# PHKA1 Phosphorylase b kinase regulatory subunit, Sus scrofa

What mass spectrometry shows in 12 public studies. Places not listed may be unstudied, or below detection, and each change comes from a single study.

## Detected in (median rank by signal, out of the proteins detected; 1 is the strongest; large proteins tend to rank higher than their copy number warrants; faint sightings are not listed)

* skeletal muscle; no. 140 of 1900 (2 studies, 110 to 170)
* left ventricle; no. 650 of 5000 (1 study)
* right atrium; no. 660 of 5200 (1 study)
* left atrium; no. 670 of 5200 (1 study)
* right ventricle; no. 700 of 5000 (1 study)
* fermented sausage (Sus scrofa with Lactococcus lactis); no. 590 of 1900 (1 study)
* skeletal muscle; no. 430 of 780 (1 study)
* longissimus dorsi muscle; no. 1600 of 5100 (1 study)
* vocal fold; no. 910 of 1600 (1 study)
* pituitary gland; no. 2100 of 6400 (1 study)
* heart left ventricle; no. 1900 of 3500 (1 study)
* cerebral cortex; no. 3000 of 4600 (1 study)
* caudate nucleus; no. 3400 of 5100 (1 study)
* pancreatic ductal organoids; no. 5100 of 8300 (1 study)

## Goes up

* 6 months vs 0 months old, large-body Lijiang pigs [longissimus dorsi muscle of large-body Lijiang pigs]: 13x (n=3)
* 6 months vs 0 months old, small-body Lijiang pigs [longissimus dorsi muscle of small-body Lijiang pigs]: 12x (n=3)
* storage at 10 C for 72 hours vs fresh [exudate from pork longissimus lumborum muscle, peptides below 10 kDa]: quantified only in 10 C (n=3)

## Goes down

* Duchenne muscular dystrophy model (DMD exon 52 deletion) vs wild type [skeletal muscle (tibialis cranialis) of 3.5-month-old pigs]: 3x (n=3)